**Salmo salar CALM – Calmodulin**

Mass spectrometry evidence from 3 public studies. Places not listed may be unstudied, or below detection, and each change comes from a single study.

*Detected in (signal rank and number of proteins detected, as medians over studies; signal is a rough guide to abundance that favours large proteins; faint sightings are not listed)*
- cerebellum: #110 of 9300 (1 study)
- telencephalon: #130 of 9700 (1 study)
- medulla oblongata: #190 of 9100 (1 study)
- optic tectum: #200 of 9400 (1 study)
- skin mucus: #86 of 860 (1 study)
- foodcrust: #55 of 190 (1 study)
- pituitary gland: #440 of 9400 (1 study)